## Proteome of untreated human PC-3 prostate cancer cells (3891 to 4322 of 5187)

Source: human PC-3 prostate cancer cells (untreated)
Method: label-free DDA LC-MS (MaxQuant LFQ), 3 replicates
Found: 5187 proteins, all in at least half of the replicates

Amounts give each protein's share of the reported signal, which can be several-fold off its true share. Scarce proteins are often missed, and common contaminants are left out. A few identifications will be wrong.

| symbol | accession | share (ppm) | found in |
| --- | --- | --- | --- |
| GTF2E1 | P29083 | 8 | 3/3 |
| RNF170 | Q96K19 | 8 | 3/3 |
| SNX17 | Q15036 | 7.9 | 3/3 |
| Q6ZSR9 | Q6ZSR9 | 7.9 | 3/3 |
| KDSR | Q06136 | 7.9 | 3/3 |
| NADSYN1 | Q6IA69 | 7.9 | 3/3 |
| HAUS3 | Q68CZ6 | 7.9 | 3/3 |
| DROSHA | Q9NRR4 | 7.9 | 3/3 |
| HLA-B | P01889 | 7.9 | 3/3 |
| PRUNE1 | Q86TP1 | 7.9 | 3/3 |
| CNPY3 | Q9BT09 | 7.9 | 3/3 |
| HIP1R | O75146 | 7.9 | 3/3 |
| SRBD1 | Q8N5C6 | 7.9 | 3/3 |
| WASL | O00401 | 7.9 | 2/3 |
| TRIM58 | Q8NG06 | 7.8 | 3/3 |
| MPHOSPH6 | Q99547 | 7.8 | 3/3 |
| SELENOT | P62341 | 7.8 | 3/3 |
| SPIRE1 | Q08AE8 | 7.8 | 3/3 |
| CPNE7 | Q9UBL6 | 7.8 | 3/3 |
| EHBP1 | Q8NDI1 | 7.8 | 3/3 |
| TMEM179B | Q7Z7N9 | 7.8 | 3/3 |
| RPF1 | Q9H9Y2 | 7.8 | 3/3 |
| VIPAS39 | Q9H9C1 | 7.8 | 3/3 |
| FHIP1A | Q05DH4 | 7.8 | 3/3 |
| SRFBP1 | Q8NEF9 | 7.8 | 3/3 |
| TMEM97 | Q5BJF2 | 7.8 | 3/3 |
| POGLUT1 | Q8NBL1 | 7.8 | 3/3 |
| RINT1 | Q6NUQ1 | 7.8 | 3/3 |
| TJAP1 | Q5JTD0 | 7.7 | 3/3 |
| USP34 | Q70CQ2 | 7.7 | 3/3 |
| LENG1 | Q96BZ8 | 7.7 | 3/3 |
| TIGAR | Q9NQ88 | 7.7 | 3/3 |
| SMARCAL1 | Q9NZC9 | 7.7 | 3/3 |
| ANKLE2 | Q86XL3 | 7.7 | 3/3 |
| TCAF1 | Q9Y4C2 | 7.7 | 3/3 |
| DPY19L1 | Q2PZI1 | 7.7 | 3/3 |
| URM1 | Q9BTM9 | 7.7 | 3/3 |
| KIAA2013 | Q8IYS2 | 7.7 | 3/3 |
| TPRG1L | Q5T0D9 | 7.7 | 3/3 |
| VPS33B | Q9H267 | 7.7 | 3/3 |
| RSRC2 | Q7L4I2 | 7.7 | 3/3 |
| CCZ1/CCZ1B | P86791 | 7.7 | 3/3 |
| MRPL51 | Q4U2R6 | 7.7 | 3/3 |
| FAR1 | Q8WVX9 | 7.7 | 3/3 |
| STK4 | Q13043 | 7.6 | 3/3 |
| FIRRM | Q9NSG2 | 7.6 | 3/3 |
| LAMTOR2 | Q9Y2Q5 | 7.6 | 3/3 |
| PNPLA2 | Q96AD5 | 7.6 | 3/3 |
| REXO4 | Q9GZR2 | 7.6 | 3/3 |
| OGFOD3 | Q6PK18 | 7.6 | 3/3 |
| ECSIT | Q9BQ95 | 7.6 | 3/3 |
| SMIM20 | Q8N5G0 | 7.6 | 3/3 |
| SLC25A15 | Q9Y619 | 7.6 | 3/3 |
| PIP5K1A | Q99755 | 7.6 | 3/3 |
| MAP3K20 | Q9NYL2 | 7.6 | 3/3 |
| DBR1 | Q9UK59 | 7.6 | 3/3 |
| NEDD4 | P46934 | 7.6 | 3/3 |
| OTUD7B | Q6GQQ9 | 7.6 | 3/3 |
| NUBPL | Q8TB37 | 7.5 | 3/3 |
| RGS10 | O43665 | 7.5 | 3/3 |
| RPGRIP1 | Q96KN7 | 7.5 | 3/3 |
| SLC25A40 | Q8TBP6 | 7.5 | 3/3 |
| CAMK1 | Q14012 | 7.5 | 3/3 |
| COG8 | Q96MW5 | 7.5 | 3/3 |
| SCLY | Q96I15 | 7.5 | 3/3 |
| INTS11 | Q5TA45 | 7.5 | 3/3 |
| HECTD3 | Q5T447 | 7.5 | 3/3 |
| PXK | Q7Z7A4 | 7.5 | 3/3 |
| RDH10 | Q8IZV5 | 7.5 | 3/3 |
| SRXN1 | Q9BYN0 | 7.5 | 3/3 |
| ATXN3 | P54252 | 7.5 | 3/3 |
| DAG1 | Q14118 | 7.5 | 3/3 |
| PTPN9 | P43378 | 7.5 | 3/3 |
| SELENOI | Q9C0D9 | 7.5 | 3/3 |
| UBP1 | Q9NZI7 | 7.5 | 3/3 |
| LIPA | P38571 | 7.5 | 3/3 |
| SUPT4H1 | P63272 | 7.5 | 3/3 |
| ISY1 | Q9ULR0 | 7.5 | 3/3 |
| PALS2 | Q9NZW5 | 7.5 | 3/3 |
| SUZ12 | Q15022 | 7.5 | 2/3 |
| RBSN | Q9H1K0 | 7.4 | 3/3 |
| FSIP2 | Q5CZC0 | 7.4 | 3/3 |
| MED22 | Q15528 | 7.4 | 3/3 |
| WARS2 | Q9UGM6 | 7.4 | 3/3 |
| MED14 | O60244 | 7.4 | 3/3 |
| ATAT1 | Q5SQI0 | 7.4 | 3/3 |
| DUS1L | Q6P1R4 | 7.4 | 3/3 |
| TBCK | Q8TEA7 | 7.4 | 3/3 |
| LMF2 | Q9BU23 | 7.4 | 3/3 |
| BCAS3 | Q9H6U6 | 7.4 | 3/3 |
| TIMM17B | O60830 | 7.4 | 3/3 |
| KLC4 | Q9NSK0 | 7.4 | 3/3 |
| MINPP1 | Q9UNW1 | 7.4 | 3/3 |
| ZFP91 | Q96JP5 | 7.3 | 3/3 |
| AVL9 | Q8NBF6 | 7.3 | 3/3 |
| KIF21A | Q7Z4S6 | 7.3 | 3/3 |
| YIPF6 | Q96EC8 | 7.3 | 3/3 |
| NCKIPSD | Q9NZQ3 | 7.3 | 3/3 |
| DPAGT1 | Q9H3H5 | 7.3 | 3/3 |
| ISG20 | Q96AZ6 | 7.3 | 3/3 |
| RAB2B | Q8WUD1 | 7.3 | 3/3 |
| LGALSL | Q3ZCW2 | 7.3 | 3/3 |
| GNPDA2 | Q8TDQ7 | 7.3 | 2/3 |
| TBC1D10A | Q9BXI6 | 7.3 | 3/3 |
| SPECC1 | Q5M775 | 7.3 | 2/3 |
| OPTN | Q96CV9 | 7.3 | 3/3 |
| MOCS2 | O96007 | 7.2 | 3/3 |
| CBX8 | Q9HC52 | 7.2 | 3/3 |
| MTNAP1 | Q9BSJ5 | 7.2 | 3/3 |
| RBM6 | P78332 | 7.2 | 3/3 |
| RHOT1 | Q8IXI2 | 7.2 | 3/3 |
| MYD88 | Q99836 | 7.2 | 3/3 |
| PRORP | O15091 | 7.2 | 3/3 |
| TAF5 | Q15542 | 7.2 | 3/3 |
| INTS9 | Q9NV88 | 7.2 | 3/3 |
| DNAJB2 | P25686 | 7.2 | 2/3 |
| MRC2 | Q9UBG0 | 7.2 | 3/3 |
| TRIM38 | O00635 | 7.2 | 3/3 |
| BAIAP2L1 | Q9UHR4 | 7.2 | 3/3 |
| SFSWAP | Q12872 | 7.2 | 3/3 |
| PPP2R1B | P30154 | 7.2 | 3/3 |
| MYO9A | B2RTY4 | 7.1 | 3/3 |
| TAOK2 | Q9UL54 | 7.1 | 3/3 |
| GNPAT | O15228 | 7.1 | 3/3 |
| RPTOR | Q8N122 | 7.1 | 3/3 |
| AKAP8 | O43823 | 7.1 | 3/3 |
| MRM3 | Q9HC36 | 7.1 | 3/3 |
| SEMA4B | Q9NPR2 | 7.1 | 3/3 |
| MFSD3 | Q96ES6 | 7.1 | 3/3 |
| CMC1 | Q7Z7K0 | 7.1 | 3/3 |
| MT-ND4 | P03905 | 7.1 | 3/3 |
| PNPLA8 | Q9NP80 | 7.1 | 3/3 |
| ATG4B | Q9Y4P1 | 7.1 | 3/3 |
| PIP4P1 | Q86T03 | 7.1 | 3/3 |
| COMMD3-BMI1 | R4GMX3 | 7.1 | 3/3 |
| DNMBP | Q6XZF7 | 7.1 | 3/3 |
| PPP1R21 | Q6ZMI0 | 7.1 | 3/3 |
| ZWILCH | Q9H900 | 7.1 | 3/3 |
| PPP2R5C | Q13362 | 7.1 | 3/3 |
| KIF15 | Q9NS87 | 7.1 | 2/3 |
| NDE1 | Q9NXR1 | 7 | 3/3 |
| LTV1 | Q96GA3 | 7 | 3/3 |
| AP1G2 | O75843 | 7 | 3/3 |
| SURF2 | Q15527 | 7 | 3/3 |
| KIF3B | O15066 | 7 | 3/3 |
| PAAF1 | Q9BRP4 | 7 | 3/3 |
| BAZ2A | Q9UIF9 | 7 | 3/3 |
| ADA | P00813 | 7 | 3/3 |
| ANAPC1 | Q9H1A4 | 7 | 3/3 |
| SIRT3 | Q9NTG7 | 7 | 3/3 |
| TRIP4 | Q15650 | 7 | 3/3 |
| ERAL1 | O75616 | 7 | 2/3 |
| UBE2G2 | P60604 | 7 | 3/3 |
| SLC20A1 | Q8WUM9 | 6.9 | 3/3 |
| PLCB4 | Q15147 | 6.9 | 3/3 |
| CASP3 | P42574 | 6.9 | 2/3 |
| YIF1A | O95070 | 6.9 | 3/3 |
| OVCA2 | Q8WZ82 | 6.9 | 3/3 |
| MAP3K7 | O43318 | 6.9 | 3/3 |
| RNF2 | Q99496 | 6.9 | 3/3 |
| TOM1L2 | Q6ZVM7 | 6.9 | 3/3 |
| HSPE1-MOB4 | S4R3N1 | 6.9 | 3/3 |
| CRMP1 | Q14194 | 6.9 | 3/3 |
| ARL2BP | Q9Y2Y0 | 6.9 | 3/3 |
| ABT1 | Q9ULW3 | 6.9 | 3/3 |
| HERC1 | Q15751 | 6.9 | 3/3 |
| LSM14A | Q8ND56 | 6.9 | 3/3 |
| LRRC8C | Q8TDW0 | 6.9 | 3/3 |
| NDUFAF6 | Q330K2 | 6.9 | 3/3 |
| NCOR1 | O75376 | 6.9 | 3/3 |
| TBCEL | Q5QJ74 | 6.9 | 2/3 |
| COMMD4 | Q9H0A8 | 6.9 | 3/3 |
| CARMIL1 | Q5VZK9 | 6.8 | 3/3 |
| DVL2 | O14641 | 6.8 | 3/3 |
| APAF1 | O14727 | 6.8 | 2/3 |
| RAB34 | Q9BZG1 | 6.8 | 3/3 |
| VPS25 | Q9BRG1 | 6.8 | 3/3 |
| ERCC3 | P19447 | 6.8 | 3/3 |
| PARP2 | Q9UGN5 | 6.8 | 3/3 |
| SPAG7 | O75391 | 6.8 | 3/3 |
| SPAG1 | Q07617 | 6.8 | 3/3 |
| XPC | Q01831 | 6.8 | 3/3 |
| GTF2H4 | Q92759 | 6.8 | 3/3 |
| PPIC | P45877 | 6.8 | 3/3 |
| GPRIN1 | Q7Z2K8 | 6.8 | 3/3 |
| NSMCE1 | Q8WV22 | 6.7 | 3/3 |
| TUT1 | Q9H6E5 | 6.7 | 3/3 |
| MARS2 | Q96GW9 | 6.7 | 3/3 |
| HS2ST1 | Q7LGA3 | 6.7 | 2/3 |
| SAP30BP | Q9UHR5 | 6.7 | 3/3 |
| OSGEPL1 | Q9H4B0 | 6.7 | 3/3 |
| POLB | P06746 | 6.7 | 3/3 |
| GNE | Q9Y223 | 6.7 | 3/3 |
| GNL3L | Q9NVN8 | 6.7 | 3/3 |
| COMMD2 | Q86X83 | 6.7 | 3/3 |
| USP3 | Q9Y6I4 | 6.7 | 3/3 |
| ANXA8L1 | Q5VT79 | 6.7 | 2/3 |
| RILPL1 | Q5EBL4 | 6.7 | 3/3 |
| EFNB1 | P98172 | 6.7 | 3/3 |
| NAA30 | Q147X3 | 6.7 | 3/3 |
| HEATR5A | Q86XA9 | 6.7 | 3/3 |
| OSTF1 | Q92882 | 6.7 | 3/3 |
| SORL1 | Q92673 | 6.7 | 3/3 |
| RAB1A | P62820 | 6.7 | 3/3 |
| SLFN11 | Q7Z7L1 | 6.7 | 3/3 |
| AKT2 | P31751 | 6.7 | 3/3 |
| RNF114 | Q9Y508 | 6.7 | 3/3 |
| RIPOR1 | Q6ZS17 | 6.7 | 3/3 |
| PHC3 | Q8NDX5 | 6.6 | 3/3 |
| LRATD2 | Q96KN1 | 6.6 | 3/3 |
| CD320 | Q9NPF0 | 6.6 | 2/3 |
| TMEM201 | Q5SNT2 | 6.6 | 2/3 |
| KIFC1 | Q9BW19 | 6.6 | 3/3 |
| CALCOCO2 | Q13137 | 6.6 | 3/3 |
| CFAP298 | P57076 | 6.6 | 3/3 |
| CGREF1 | Q99674 | 6.6 | 3/3 |
| BABAM1 | Q9NWV8 | 6.6 | 3/3 |
| METTL16 | Q86W50 | 6.6 | 2/3 |
| CNOT7 | Q9UIV1 | 6.6 | 3/3 |
| VARS2 | Q5ST30 | 6.6 | 3/3 |
| GOLM1 | Q8NBJ4 | 6.6 | 3/3 |
| GNG10 | P50151 | 6.6 | 3/3 |
| SIAE | Q9HAT2 | 6.6 | 3/3 |
| REEP3 | Q6NUK4 | 6.6 | 3/3 |
| UNG | P13051 | 6.6 | 3/3 |
| KIF11 | P52732 | 6.5 | 2/3 |
| VMA12 | Q8N511 | 6.5 | 3/3 |
| ZC3H13 | Q5T200 | 6.5 | 3/3 |
| MNAT1 | P51948 | 6.5 | 3/3 |
| POLRMT | O00411 | 6.5 | 3/3 |
| PTPN6 | P29350 | 6.5 | 3/3 |
| PDZD11 | Q5EBL8 | 6.5 | 3/3 |
| HSBP1 | O75506 | 6.5 | 3/3 |
| ARHGAP17 | Q68EM7 | 6.5 | 3/3 |
| SMN1 | Q16637 | 6.5 | 3/3 |
| RNF20 | Q5VTR2 | 6.5 | 3/3 |
| RXRB/RXRG | P28702 | 6.5 | 3/3 |
| LGMN | Q99538 | 6.5 | 3/3 |
| PTX3 | P26022 | 6.5 | 3/3 |
| PM20D2 | Q8IYS1 | 6.5 | 3/3 |
| USP28 | Q96RU2 | 6.5 | 3/3 |
| PEX6 | Q13608 | 6.4 | 3/3 |
| TEAD1/TEAD4/TEAD3/… | P28347 | 6.4 | 3/3 |
| ORC5 | O43913 | 6.4 | 3/3 |
| TMUB1 | Q9BVT8 | 6.4 | 3/3 |
| POLR1D | P0DPB6 | 6.4 | 3/3 |
| SHOC2 | Q9UQ13 | 6.4 | 3/3 |
| SRP19 | P09132 | 6.4 | 2/3 |
| CDC16 | Q13042 | 6.4 | 3/3 |
| FTL | P02792 | 6.4 | 2/3 |
| TNRC6B | Q9UPQ9 | 6.4 | 3/3 |
| OSBPL2 | Q9H1P3 | 6.4 | 3/3 |
| THADA | Q6YHU6 | 6.4 | 3/3 |
| DMXL2 | Q8TDJ6 | 6.4 | 2/3 |
| RABEP1 | Q15276 | 6.4 | 3/3 |
| UBE2A | P49459 | 6.4 | 3/3 |
| SCRN3 | Q0VDG4 | 6.3 | 3/3 |
| MLF2 | Q15773 | 6.3 | 3/3 |
| RAB3A | P20336 | 6.3 | 3/3 |
| MICAL2 | O94851 | 6.3 | 3/3 |
| AMPD3 | Q01432 | 6.3 | 3/3 |
| TAF7 | Q15545 | 6.3 | 3/3 |
| SLC7A6 | Q92536 | 6.3 | 3/3 |
| JUN | P05412 | 6.3 | 3/3 |
| NANP | Q8TBE9 | 6.3 | 3/3 |
| NMI | Q13287 | 6.3 | 2/3 |
| RWDD1 | Q9H446 | 6.3 | 3/3 |
| ISCU | Q9H1K1 | 6.3 | 3/3 |
| MRPS18C | Q9Y3D5 | 6.3 | 3/3 |
| BCKDHB | P21953 | 6.3 | 3/3 |
| ASMTL | O95671 | 6.3 | 2/3 |
| AXL | P30530 | 6.3 | 3/3 |
| KIAA1671 | Q9BY89 | 6.3 | 3/3 |
| NFAT5 | O94916 | 6.3 | 3/3 |
| TMEM245 | Q9H330 | 6.3 | 3/3 |
| ABLIM3 | O94929 | 6.3 | 3/3 |
| BPTF | Q12830 | 6.3 | 3/3 |
| SPAST | Q9UBP0 | 6.3 | 3/3 |
| RANBP10 | Q6VN20 | 6.2 | 3/3 |
| ANTXR1 | Q9H6X2 | 6.2 | 3/3 |
| C7orf25 | Q9BPX7 | 6.2 | 3/3 |
| TTC38 | Q5R3I4 | 6.2 | 3/3 |
| DDX59 | Q5T1V6 | 6.2 | 3/3 |
| TMED3 | Q9Y3Q3 | 6.2 | 3/3 |
| PLSCR1 | O15162 | 6.2 | 3/3 |
| EHBP1L1 | Q8N3D4 | 6.2 | 3/3 |
| RB1 | P06400 | 6.2 | 3/3 |
| NBN | O60934 | 6.2 | 3/3 |
| RARS2 | Q5T160 | 6.2 | 3/3 |
| AGPAT1 | Q99943 | 6.2 | 3/3 |
| DCAF5 | Q96JK2 | 6.1 | 3/3 |
| PCYT2 | Q99447 | 6.1 | 3/3 |
| RIPK1 | Q13546 | 6.1 | 2/3 |
| GTF2H2C/GTF2H2 | Q6P1K8 | 6.1 | 3/3 |
| FXN | Q16595 | 6.1 | 3/3 |
| ZNF148 | Q9UQR1 | 6.1 | 3/3 |
| IRAK1 | P51617 | 6.1 | 3/3 |
| CNPY4 | Q8N129 | 6.1 | 3/3 |
| UBE4B | O95155 | 6.1 | 3/3 |
| AMBRA1 | Q9C0C7 | 6.1 | 2/3 |
| SMARCD1 | Q96GM5 | 6.1 | 3/3 |
| TMX2 | Q9Y320 | 6.1 | 3/3 |
| HDAC6 | Q9UBN7 | 6.1 | 3/3 |
| FDX1 | P10109 | 6 | 3/3 |
| TRIP6 | Q15654 | 6 | 3/3 |
| DOCK10 | Q96BY6 | 6 | 2/3 |
| TIMM8B | Q9Y5J9 | 6 | 3/3 |
| MORC3 | Q14149 | 6 | 3/3 |
| SMYD5 | Q6GMV2 | 6 | 2/3 |
| MTR | Q99707 | 6 | 3/3 |
| PPP2R5A | Q15172 | 6 | 3/3 |
| ATP6V1F | Q16864 | 6 | 2/3 |
| NAXD | Q8IW45 | 6 | 3/3 |
| PHF8 | Q9UPP1 | 6 | 3/3 |
| QSOX2 | Q6ZRP7 | 6 | 2/3 |
| ZNG1A/ZNG1B/ZNG1E/… | Q9BRT8 | 6 | 3/3 |
| CLN6 | Q9NWW5 | 6 | 2/3 |
| BRAP | Q7Z569 | 6 | 3/3 |
| ARMC6 | Q6NXE6 | 6 | 3/3 |
| SELENOO | Q9BVL4 | 5.9 | 3/3 |
| FBXO7 | Q9Y3I1 | 5.9 | 3/3 |
| ANAPC5 | Q9UJX4 | 5.9 | 3/3 |
| SEC11C | Q9BY50 | 5.9 | 3/3 |
| WDR91 | A4D1P6 | 5.9 | 3/3 |
| TRIM32 | Q13049 | 5.9 | 3/3 |
| EP400 | Q96L91 | 5.9 | 3/3 |
| ZNF579 | Q8NAF0 | 5.9 | 3/3 |
| BICD2 | Q8TD16 | 5.9 | 3/3 |
| TAF4 | O00268 | 5.9 | 3/3 |
| TNIP1 | Q15025 | 5.9 | 3/3 |
| RBX1 | P62877 | 5.9 | 3/3 |
| WIPI2 | Q9Y4P8 | 5.9 | 3/3 |
| CSNK1G3/CSNK1G2 | Q9Y6M4 | 5.9 | 3/3 |
| PRR36 | Q9H6K5 | 5.9 | 3/3 |
| EMC10 | Q5UCC4 | 5.9 | 3/3 |
| FNBP4 | Q8N3X1 | 5.9 | 3/3 |
| SEPHS2 | Q99611 | 5.9 | 3/3 |
| TYSND1 | Q2T9J0 | 5.9 | 3/3 |
| CRABP1 | P29762 | 5.8 | 3/3 |
| CASP8 | Q14790 | 5.8 | 3/3 |
| KCNAB2 | Q13303 | 5.8 | 3/3 |
| RABGGTB | P53611 | 5.8 | 3/3 |
| EIF4EBP1 | Q13541 | 5.8 | 2/3 |
| GOLPH3L | Q9H4A5 | 5.8 | 3/3 |
| BACC1 | Q8IXM2 | 5.8 | 2/3 |
| LPCAT4 | Q643R3 | 5.8 | 3/3 |
| VPS8 | Q8N3P4 | 5.8 | 3/3 |
| NISCH | Q9Y2I1 | 5.8 | 3/3 |
| GAMT | Q14353 | 5.8 | 3/3 |
| TOR1B | O14657 | 5.8 | 3/3 |
| MAP7D1 | Q3KQU3 | 5.8 | 3/3 |
| CDC40 | O60508 | 5.8 | 3/3 |
| PHF14 | O94880 | 5.8 | 2/3 |
| ELOA | Q14241 | 5.7 | 3/3 |
| CAB39L | Q9H9S4 | 5.7 | 3/3 |
| STARD3NL | O95772 | 5.7 | 3/3 |
| IKBKG | Q9Y6K9 | 5.7 | 2/3 |
| NCBP2AS2 | Q69YL0 | 5.7 | 3/3 |
| GTPBP6 | O43824 | 5.7 | 3/3 |
| TUBGCP6 | Q96RT7 | 5.7 | 2/3 |
| DDX11L8/DDX12P/DDX11 | A8MPP1 | 5.7 | 3/3 |
| WDR73 | Q6P4I2 | 5.7 | 3/3 |
| ASRGL1 | Q7L266 | 5.7 | 2/3 |
| ITGA1 | P56199 | 5.7 | 3/3 |
| UBN2 | Q6ZU65 | 5.7 | 3/3 |
| RAF1 | P04049 | 5.7 | 3/3 |
| ERCC2 | P18074 | 5.7 | 3/3 |
| ANKMY2 | Q8IV38 | 5.7 | 3/3 |
| NUDT19 | A8MXV4 | 5.7 | 3/3 |
| NCOA7 | Q8NI08 | 5.6 | 3/3 |
| RYR2 | Q92736 | 5.6 | 2/3 |
| MZT2A/MZT2B | Q6P582 | 5.6 | 3/3 |
| AP1S2 | P56377 | 5.6 | 3/3 |
| MRGBP | Q9NV56 | 5.6 | 3/3 |
| AMDHD2 | Q9Y303 | 5.6 | 3/3 |
| CHAF1B | Q13112 | 5.6 | 2/3 |
| RBMXL1 | Q96E39 | 5.5 | 3/3 |
| TMF1 | P82094 | 5.5 | 3/3 |
| KIF13B | Q9NQT8 | 5.5 | 2/3 |
| UHRF1 | Q96T88 | 5.5 | 3/3 |
| COL13A1 | Q5TAT6 | 5.5 | 2/3 |
| SPRYD7 | Q5W111 | 5.5 | 3/3 |
| TSPYL1 | Q9H0U9 | 5.5 | 3/3 |
| THTPA | Q9BU02 | 5.5 | 3/3 |
| TSPAN15 | O95858 | 5.5 | 3/3 |
| MEF2D | Q14814 | 5.5 | 3/3 |
| TTI2 | Q6NXR4 | 5.5 | 3/3 |
| TRAPPC9 | Q96Q05 | 5.5 | 3/3 |
| SVIL | O95425 | 5.5 | 3/3 |
| MORF4L1 | Q9UBU8 | 5.5 | 3/3 |
| UBE2C | O00762 | 5.5 | 2/3 |
| BCKDK | O14874 | 5.5 | 3/3 |
| DNAAF10 | Q96MX6 | 5.5 | 3/3 |
| CD2BP2 | O95400 | 5.5 | 3/3 |
| LPAR1 | Q92633 | 5.5 | 3/3 |
| ALG2 | Q9H553 | 5.4 | 3/3 |
| SELENOS | Q9BQE4 | 5.4 | 3/3 |
| CHMP4C | Q96CF2 | 5.4 | 3/3 |
| OTULIN | Q96BN8 | 5.4 | 3/3 |
| ADAM17 | P78536 | 5.4 | 3/3 |
| BRD8 | Q9H0E9 | 5.4 | 3/3 |
| RSBN1 | Q5VWQ0 | 5.4 | 3/3 |
| MAFF | Q9ULX9 | 5.4 | 3/3 |
| AVEN | Q9NQS1 | 5.4 | 3/3 |
| CLP1 | Q92989 | 5.4 | 3/3 |
| CLSTN1 | O94985 | 5.4 | 3/3 |
| BUB1B | O60566 | 5.4 | 3/3 |
| LLGL2 | Q6P1M3 | 5.4 | 3/3 |
| NDC80 | O14777 | 5.4 | 3/3 |
| POLR2J/POLR2J3/POLR2J2 | P52435 | 5.4 | 3/3 |
| LPCAT3 | Q6P1A2 | 5.4 | 3/3 |
| PEX26 | Q7Z412 | 5.4 | 2/3 |
| NXN | Q6DKJ4 | 5.4 | 3/3 |
| HMCES | Q96FZ2 | 5.4 | 3/3 |
| CYFIP2 | Q96F07 | 5.4 | 3/3 |
| MTX3 | Q5HYI7 | 5.3 | 3/3 |
| COA7 | Q96BR5 | 5.3 | 3/3 |
| PHF10 | Q8WUB8 | 5.3 | 2/3 |
| C2CD2 | Q9Y426 | 5.3 | 3/3 |
| PGM2L1 | Q6PCE3 | 5.3 | 3/3 |
| H7C417 | H7C417 | 5.3 | 3/3 |
| UEVLD | Q8IX04 | 5.3 | 3/3 |
| NAA35 | Q5VZE5 | 5.3 | 3/3 |
| COQ3 | Q9NZJ6 | 5.3 | 3/3 |
| ARHGEF12 | Q9NZN5 | 5.3 | 3/3 |
| COL5A2 | P05997 | 5.3 | 3/3 |
| MYORG | Q6NSJ0 | 5.3 | 3/3 |
| BET1L | Q9NYM9 | 5.3 | 2/3 |
| PLEKHA2 | Q9HB19 | 5.3 | 3/3 |
| UGT8 | Q16880 | 5.3 | 3/3 |
| SHPK | Q9UHJ6 | 5.3 | 2/3 |
| NUDT15 | Q9NV35 | 5.3 | 3/3 |